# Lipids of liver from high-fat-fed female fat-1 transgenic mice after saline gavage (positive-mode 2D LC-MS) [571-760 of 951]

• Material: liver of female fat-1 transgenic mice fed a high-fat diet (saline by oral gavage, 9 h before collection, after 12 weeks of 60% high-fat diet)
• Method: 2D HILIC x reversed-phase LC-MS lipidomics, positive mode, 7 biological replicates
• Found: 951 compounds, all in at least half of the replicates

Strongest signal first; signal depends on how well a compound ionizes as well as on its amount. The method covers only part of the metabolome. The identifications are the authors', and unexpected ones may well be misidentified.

rank	compound
571	LPE 20:5
572	Sphinganine
573	PE 22:5COOH_18:0
574	PC 36:3;CHO
575	PE 5:0;CHO_16:0
576	TG O-61:18
577	PE 17:2COOH_18:0
578	PE 18:0_18:3
579	PE P-18:3_20:4
580	CerPI 35:6;O2
581	SM 41:4;O2
582	LPE 16:0
583	PC 40:2
584	PC O-38:7
585	PE 16:0_5:0CHO
586	PC 32:0
587	CerPI 28:4;O2
588	PE 20:3COOH_16:0
589	PC O-37:6
590	CL 34:1_34:2
591	PA 50:6
592	PC 18:3_22:4
593	PI 20:4_18:1
594	PFAA 14:0
595	PC 40:5;COOH
596	PC 32:0;CHO
597	PC O-43:13
598	PC 18:1_16:0
599	PC O-16:3_18:0
600	PC 32:2
601	DG O-13:0_20:6
602	PE 19:0_22:6
603	TG O-59:13
604	PC O-38:1
605	PC 20:1_22:6
606	SL O-34:1
607	PI 18:2_18:0
608	CL 34:2_36:3
609	PE 36:5
610	TG 15:0_16:0_16:0
611	PFAA 16:1
612	SM 34:2;O3
613	Cer 18:0;O2/24:5
614	PC 18:1_22:5;COOH
615	PC 21:0;COOH
616	PC 27:2;CHO
617	PC 44:13
618	PC P-43:13
619	PE 7:0;CHO_18:0
620	PFAA 17:0
621	PC 16:0_20:4CHO
622	PFAA 18:3
623	PC O-36:0
624	MG O-13:0
625	TG 16:0_18:1_20:4;COOH
626	PC 18:0_6:0;COOH
627	SM 58:2;O3
628	SM 18:1;O2/16:0
629	PE 22:5CHO_16:0
630	PC O-38:2
631	NAE 20:2
632	TG 15:0_16:0_18:0
633	PC O-16:1_18:1
634	TG 14:0_16:0_18:2
635	PG 20:4_16:0
636	PC 15:0_18:3
637	Cer 20:2;O/18:0
638	TG O-63:19
639	DG 18:2_16:3
640	PA O-40:10
641	TG O-63:18
642	PC 35:0
643	HexCer 43:4;O2
644	PE 22:6_20:3
645	SM 18:1;O2/24:4
646	DG O-41:9
647	PC 38:5;CHO
648	PC 15:0_21:0;COOH
649	CAR 20:1
650	PE P-16:0_22:4
651	TG 18:0_18:0_20:4
652	PE 42:7
653	PE P-18:0_20:3
654	PC 40:6;COOH
655	NAE 18:3
656	PG 18:0_18:1
657	PC 34:2;CHO
658	PE O-42:6
659	PC 2:0_21:0;COOH
660	SM 38:4;O2
661	NAE 21:0
662	PE 14:0_22:6
663	PC 14:0_20:5
664	LPC 18:1
665	TG 18:2_18:2_18:3;O
666	NAE 19:1
667	HexCer 18:1;O2/21:0
668	Cer 17:1;O2/22:0
669	DG O-20:5_18:0
670	PE 16:0_22:6CHO
671	PC 29:2;COOH
672	TG 18:1_18:1_18:3
673	PA 50:0
674	CAR 22:3
675	CL 36:4_36:5
676	TG 8:0_16:0_22:6
677	DG 18:3_20:5
678	PC 38:2
679	PC O-16:0_22:4
680	LPE 18:2
681	LPE 17:0
682	TG 16:0_18:1_18:4
683	PC 27:3;CHO
684	NAE 19:0
685	PI 20:3_16:0
686	HexCer 18:1;O2/22:1
687	PC 36:2;COOH
688	PC O-42:5
689	PC O-40:4
690	Cer 29:4;O
691	CAR 15:1
692	PC O-38:4
693	SM 58:3;O3
694	PS 16:0_20:3
695	DG 18:0_22:6
696	PC 18:0_22:5;CHO
697	PE 18:0_6:1CHO
698	LPC 18:2
699	HexCer 22:0;O2/18:1;O
700	DG 20:5_22:6
701	PE 18:1COOH_18:1
702	PC 44:10
703	DG 12:0_22:6
704	HexCer 17:0;O2/26:1
705	PC O-45:13
706	PE 18:0_20:3CHO
707	PC 35:3;COOH
708	LPE 22:5
709	PG 38:5
710	TG P-15:2_3:0_18:0
711	PE P-18:1_20:4
712	PC 41:7
713	PE 19:1_22:6
714	PE 16:0_17:1
715	Cer 16:0;O2/18:0
716	DG 20:3_18:0
717	PE O-40:9
718	PE 20:2_18:0
719	PC 42:2
720	PE P-17:0_22:6
721	NAE 20:0
722	DG 18:0_20:3
723	Hex2Cer 29:2;O2
724	PC 42:4
725	PC 38:7;COOH
726	PC 28:1;CHO
727	PE 18:0_24:4
728	PE 17:2COOH_18:1
729	WE O-18:3
730	PC 29:1;CHO
731	PC 35:5
732	DG 36:3
733	TG 20:4_22:6_22:6
734	PS 18:0_20:1
735	DG 16:0_20:3
736	PC P-36:9
737	DG 18:4_22:6
738	SM 43:4;O2
739	PE 18:0_24:6
740	PE 7:0;COOH_18:0
741	TG 18:1_18:2_18:3;O2
742	Hex2Cer 28:2;O2
743	NAE 18:1
744	PE 38:7
745	SM 59:2;O3
746	TG 20:3_36:0
747	PC 18:1_22:0
748	PG 46:15
749	PE 18:1COOH_16:0
750	PG 20:5_16:0
751	PC O-18:3_18:0
752	MG 16:0
753	PE P-20:3_22:4
754	CAR 24:3
755	PE O-40:11
756	TG O-59:14
757	PE 38:8
758	PC O-33:0
759	PC 40:0
760	PI 18:0_18:1